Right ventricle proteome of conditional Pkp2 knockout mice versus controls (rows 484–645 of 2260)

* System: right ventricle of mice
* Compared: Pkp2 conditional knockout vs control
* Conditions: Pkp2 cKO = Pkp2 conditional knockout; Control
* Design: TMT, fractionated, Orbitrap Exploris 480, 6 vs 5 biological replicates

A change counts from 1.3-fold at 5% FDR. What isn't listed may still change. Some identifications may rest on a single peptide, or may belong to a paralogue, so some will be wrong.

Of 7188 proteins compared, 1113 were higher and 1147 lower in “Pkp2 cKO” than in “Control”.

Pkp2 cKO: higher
Gpx7 (Glutathione peroxidase 7): 1.8×, 6/6 agree; Tra2a (Transformer-2 protein homolog alpha): 1.8×, 6/6 agree; Sdc1 (Syndecan-1): 1.8×, 6/6 agree; Iqgap1 (Ras GTPase-activating-like protein IQGAP1): 1.8×, 6/6 agree; Spp1 (Osteopontin): 1.8×, 6/6 agree; Serpina1d (Alpha-1-antitrypsin 1-4): 1.7×, 6/6 agree; Hid1 (Protein HID1): 1.7×, 6/6 agree; Actn1 (Alpha-actinin-1): 1.7×, 6/6 agree; Arhgap30 (Rho GTPase-activating protein 30): 1.7×, 6/6 agree; Rplp2 (Large ribosomal subunit protein P2): 1.7×, 6/6 agree; Vav3 (Guanine nucleotide exchange factor VAV3): 1.7×, 6/6 agree; Gm2a (Ganglioside GM2 activator): 1.7×, 6/6 agree; Pla2g7 (Platelet-activating factor acetylhydrolase): 1.7×, 6/6 agree; Ssrp1 (FACT complex subunit SSRP1): 1.7×, 6/6 agree; Serpina3m (Serine protease inhibitor A3M): 1.7×, 6/6 agree; Hmgb1 (High mobility group protein B1): 1.7×, 6/6 agree; Gabarapl1 (Gamma-aminobutyric acid receptor-associated protein-like 1): 1.7×, 6/6 agree; Ssr4 (Translocon-associated protein subunit delta): 1.7×, 6/6 agree; Spry4 (Protein sprouty homolog 4): 1.7×, 6/6 agree; Srsf5 (Serine/arginine-rich splicing factor 5): 1.7×, 6/6 agree; Fmnl1 (Formin-like protein 1): 1.7×, 6/6 agree; Ftl1 (Ferritin light chain 1): 1.7×, 6/6 agree; Rpl9 (Large ribosomal subunit protein uL6): 1.7×, 6/6 agree; Niban2 (Protein Niban 2): 1.7×, 6/6 agree.
Fndc3b (Fibronectin type III domain-containing protein 3B): 1.7×, 6/6 agree; Saa2 (Serum amyloid A-2 protein): 1.7×, 6/6 agree; Apoh (Beta-2-glycoprotein 1): 1.7×, 6/6 agree; Nop58 (Nucleolar protein 58): 1.7×, 6/6 agree; Arl11 (ADP-ribosylation factor-like protein 11): 1.7×, 6/6 agree; Arhgap15 (Rho GTPase-activating protein 15): 1.7×, 6/6 agree; Anp32e (Acidic leucine-rich nuclear phosphoprotein 32 family member E): 1.7×, 6/6 agree; Tuba1c (Tubulin alpha-1C chain): 1.7×, 6/6 agree; Capza1 (F-actin-capping protein subunit alpha-1): 1.7×, 6/6 agree; Hnrnpd (Heterogeneous nuclear ribonucleoprotein D0): 1.7×, 6/6 agree; Dab2 (Disabled homolog 2): 1.7×, 6/6 agree; Dnaja1 (DnaJ homolog subfamily A member 1): 1.7×, 6/6 agree; Cd300a (CMRF35-like molecule 8): 1.7×, 6/6 agree; Arap1 (Arf-GAP with Rho-GAP domain, ANK repeat and PH domain-containing protein 1): 1.7×, 6/6 agree; Phgdh (D-3-phosphoglycerate dehydrogenase): 1.7×, 6/6 agree; Mdk (Midkine): 1.7×, 6/6 agree; Jund (Transcription factor JunD): 1.7×, 6/6 agree; Hnrnpa1 (Heterogeneous nuclear ribonucleoprotein A1): 1.7×, 6/6 agree; C3 (Complement C3): 1.7×, 6/6 agree; C4b (Complement C4-B): 1.7×, 6/6 agree; Cbfb (Core-binding factor subunit beta): 1.7×, 6/6 agree; Rps15 (Small ribosomal subunit protein uS19): 1.7×, 5/6 agree; Hnrnpab (Heterogeneous nuclear ribonucleoprotein A/B): 1.7×, 6/6 agree; Pzp (Pregnancy zone protein): 1.7×, 6/6 agree.
Mpeg1 (Macrophage-expressed gene 1 protein): 1.7×, 6/6 agree; P3h4 (Endoplasmic reticulum protein SC65): 1.7×, 6/6 agree; Serpina1a (Alpha-1-antitrypsin 1-1): 1.7×, 6/6 agree; Itih2 (Inter-alpha-trypsin inhibitor heavy chain H2): 1.7×, 6/6 agree; Rgs18 (Regulator of G-protein signaling 18): 1.7×, 6/6 agree; Prkcsh (Glucosidase 2 subunit beta): 1.7×, 6/6 agree; Serpinb1a (Leukocyte elastase inhibitor A): 1.7×, 6/6 agree; Csrp2 (Cysteine and glycine-rich protein 2): 1.7×, 6/6 agree; Lpcat2 (Lysophosphatidylcholine acyltransferase 2): 1.7×, 6/6 agree; Sap30bp (SAP30-binding protein): 1.7×, 6/6 agree; Myo1e (Unconventional myosin-Ie): 1.7×, 6/6 agree; Pawr (PRKC apoptosis WT1 regulator protein): 1.7×, 6/6 agree; Mtcl2 (Microtubule cross-linking factor 2): 1.7×, 6/6 agree; Kdsr (3-ketodihydrosphingosine reductase): 1.7×, 6/6 agree; Rpl11 (Large ribosomal subunit protein uL5): 1.7×, 5/6 agree; Tor1a (Torsin-1A): 1.7×, 6/6 agree; Magoh (Protein mago nashi homolog): 1.7×, 6/6 agree; Nolc1 (Nucleolar and coiled-body phosphoprotein 1): 1.7×, 6/6 agree; Tbc1d13 (TBC1 domain family member 13): 1.7×, 6/6 agree; Mlec (Malectin): 1.7×, 6/6 agree; Nsrp1 (Nuclear speckle splicing regulatory protein 1): 1.7×, 6/6 agree; Ugt1a7 (UDP-glucuronosyltransferase 1A7): 1.7×, 6/6 agree; Arf4 (ADP-ribosylation factor 4): 1.7×, 6/6 agree; Flna (Filamin-A): 1.7×, 6/6 agree.
Igfbp7 (Insulin-like growth factor-binding protein 7): 1.7×, 6/6 agree; Sppl2a (Signal peptide peptidase-like 2A): 1.7×, 6/6 agree; Proz (Vitamin K-dependent protein Z): 1.7×, 6/6 agree; Cfp (Properdin): 1.7×, 6/6 agree; Mob1a (MOB kinase activator 1A): 1.7×, 6/6 agree; Psap (Prosaposin): 1.7×, 6/6 agree; Copg1 (Coatomer subunit gamma-1): 1.7×, 6/6 agree; Gnb4 (Guanine nucleotide-binding protein subunit beta-4): 1.7×, 6/6 agree; Itih4 (Inter alpha-trypsin inhibitor, heavy chain 4): 1.7×, 6/6 agree.

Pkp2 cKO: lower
Ptpn3 (Tyrosine-protein phosphatase non-receptor type 3): 1.7×, 6/6 agree; Sbk1 (Serine/threonine-protein kinase SBK1): 1.7×, 6/6 agree; Znf608 (Zinc finger protein 608): 1.7×, 6/6 agree; Pdk2 ([Pyruvate dehydrogenase (acetyl-transferring)] kinase isozyme 2, mitochondrial): 1.7×, 6/6 agree; Pfkfb2 (6-phosphofructo-2-kinase/fructose-2,6-bisphosphatase 2): 1.7×, 6/6 agree; TCAIM (T-cell activation inhibitor, mitochondrial): 1.7×, 6/6 agree; Ercc5 (DNA excision repair protein ERCC-5): 1.7×, 6/6 agree; Hpdl (4-hydroxyphenylpyruvate dioxygenase-like protein): 1.7×, 6/6 agree; Pfkfb1 (6-phosphofructo-2-kinase/fructose-2,6-bisphosphatase 1): 1.7×, 6/6 agree; P2rx7 (P2X purinoceptor 7): 1.7×, 6/6 agree; Hsd17b10 (3-hydroxyacyl-CoA dehydrogenase type-2): 1.7×, 6/6 agree; Carnmt1 (Carnosine N-methyltransferase): 1.7×, 6/6 agree; Pygb (Glycogen phosphorylase, brain form): 1.7×, 6/6 agree; Rrm2b (Ribonucleoside-diphosphate reductase subunit M2 B): 1.7×, 6/6 agree; Acad10 (Acyl-CoA dehydrogenase family member 10): 1.7×, 6/6 agree; Gpcpd1 (Glycerophosphocholine phosphodiesterase GPCPD1): 1.7×, 6/6 agree; Coq3 (Ubiquinone biosynthesis O-methyltransferase, mitochondrial): 1.7×, 6/6 agree; Dlat (Dihydrolipoyllysine-residue acetyltransferase component of pyruvate dehydrogenase complex, mitochondrial): 1.7×, 6/6 agree; Cs (Citrate synthase, mitochondrial): 1.7×, 6/6 agree; Adgrf1 (Adhesion G-protein coupled receptor F1): 1.7×, 6/6 agree; Echs1 (Enoyl-CoA hydratase, mitochondrial): 1.7×, 6/6 agree.
Ndufa8 (NADH dehydrogenase [ubiquinone] 1 alpha subcomplex subunit 8): 1.7×, 5/6 agree; Timm21 (Mitochondrial import inner membrane translocase subunit Tim21): 1.7×, 6/6 agree; Bdh1 (D-beta-hydroxybutyrate dehydrogenase, mitochondrial): 1.7×, 6/6 agree; Smim8 (Small integral membrane protein 8): 1.7×, 6/6 agree; Cyyr1 (Cysteine and tyrosine-rich protein 1): 1.7×, 6/6 agree; Gstk1 (Glutathione S-transferase kappa 1): 1.7×, 6/6 agree; Ppp1r3a (Protein phosphatase 1 regulatory subunit 3A): 1.7×, 6/6 agree; Svip (Small VCP/p97-interacting protein): 1.7×, 5/6 agree; Mterf2 (Transcription termination factor 2, mitochondrial): 1.7×, 6/6 agree; Dglucy (D-glutamate cyclase, mitochondrial): 1.7×, 6/6 agree; Plin2 (Perilipin-2): 1.7×, 6/6 agree; Ttc39c (Tetratricopeptide repeat protein 39C): 1.7×, 6/6 agree; Eif1ad (Probable RNA-binding protein EIF1AD): 1.7×, 6/6 agree; D3Ertd751e (UPF0462 protein C4orf33 homolog): 1.7×, 6/6 agree; Ehhadh (Peroxisomal bifunctional enzyme): 1.7×, 6/6 agree; Kyat3 (Kynurenine--oxoglutarate transaminase 3): 1.7×, 6/6 agree; Vwa8 (von Willebrand factor A domain-containing protein 8): 1.7×, 6/6 agree; Mtfp1 (Mitochondrial fission process protein 1): 1.7×, 6/6 agree; Mtch1 (Mitochondrial carrier homolog 1): 1.7×, 6/6 agree; Eno3 (Beta-enolase): 1.7×, 6/6 agree; Hsd17b8 ((3R)-3-hydroxyacyl-CoA dehydrogenase): 1.7×, 6/6 agree.
Mrpl9 (Large ribosomal subunit protein bL9m): 1.7×, 6/6 agree; Ndufb9 (NADH dehydrogenase [ubiquinone] 1 beta subcomplex subunit 9): 1.7×, 6/6 agree; Pkp2 (Plakophilin-2): 1.7×, 6/6 agree; Pdp1 ([Pyruvate dehydrogenase [acetyl-transferring]]-phosphatase 1, mitochondrial): 1.7×, 6/6 agree; Gcat (2-amino-3-ketobutyrate coenzyme A ligase, mitochondrial): 1.7×, 6/6 agree; Vdac3 (Non-selective voltage-gated ion channel VDAC3): 1.7×, 6/6 agree; Serinc3 (Serine incorporator 3): 1.7×, 6/6 agree; Ddt (D-dopachrome decarboxylase): 1.7×, 6/6 agree; Mettl15 (12S rRNA N(4)-cytidine methyltransferase METTL15): 1.7×, 6/6 agree; Bckdhb (2-oxoisovalerate dehydrogenase subunit beta, mitochondrial): 1.7×, 6/6 agree; Thap4 (Peroxynitrite isomerase THAP4): 1.7×, 6/6 agree; Nhlrc1 (E3 ubiquitin-protein ligase NHLRC1): 1.7×, 6/6 agree; Pdhb (Pyruvate dehydrogenase E1 component subunit beta, mitochondrial): 1.7×, 6/6 agree; Slc25a3 (Solute carrier family 25 member 3): 1.7×, 6/6 agree; Hspe1 (10 kDa heat shock protein, mitochondrial): 1.7×, 6/6 agree; Dnajc28 (DnaJ homolog subfamily C member 28): 1.7×, 6/6 agree; Ryr2 (Ryanodine receptor 2): 1.7×, 6/6 agree; Cluh (Clustered mitochondria protein homolog): 1.7×, 6/6 agree; Acot2 (Acyl-coenzyme A thioesterase 2, mitochondrial): 1.7×, 6/6 agree; Cpt2 (Carnitine O-palmitoyltransferase 2, mitochondrial): 1.7×, 6/6 agree; Acat1 (Acetyl-CoA acetyltransferase, mitochondrial): 1.7×, 6/6 agree.
Ndufa12 (NADH dehydrogenase [ubiquinone] 1 alpha subcomplex subunit 12): 1.7×, 6/6 agree; Slc25a46 (Mitochondrial outer membrane protein SLC25A46): 1.7×, 6/6 agree; Mmab (Corrinoid adenosyltransferase MMAB): 1.7×, 6/6 agree; Rpusd2 (Pseudouridylate synthase RPUSD2): 1.7×, 6/6 agree; Ndufa11 (NADH dehydrogenase [ubiquinone] 1 alpha subcomplex subunit 11): 1.7×, 6/6 agree; Idh3g (Isocitrate dehydrogenase [NAD] subunit gamma 1, mitochondrial): 1.7×, 6/6 agree; Tufm (Elongation factor Tu, mitochondrial): 1.7×, 6/6 agree; Adhfe1 (Hydroxyacid-oxoacid transhydrogenase, mitochondrial): 1.7×, 6/6 agree; Mcrip2 (MAPK regulated corepressor interacting protein 2): 1.6×, 6/6 agree; Syt1 (Synaptotagmin-1): 1.6×, 6/6 agree; Kgd4 (Alpha-ketoglutarate dehydrogenase component 4): 1.6×, 6/6 agree; Camk2b (Calcium/calmodulin-dependent protein kinase type II subunit beta): 1.6×, 6/6 agree; Mrpl43 (Large ribosomal subunit protein mL43): 1.6×, 6/6 agree; Cycs (Cytochrome c, somatic): 1.6×, 6/6 agree; Slc25a12 (Electrogenic aspartate/glutamate antiporter SLC25A12, mitochondrial): 1.6×, 6/6 agree; Mmut (Methylmalonyl-CoA mutase, mitochondrial): 1.6×, 6/6 agree; Mtfr1l (Mitochondrial fission regulator 1-like): 1.6×, 6/6 agree; Cisd3 (CDGSH iron-sulfur domain-containing protein 3, mitochondrial): 1.6×, 6/6 agree.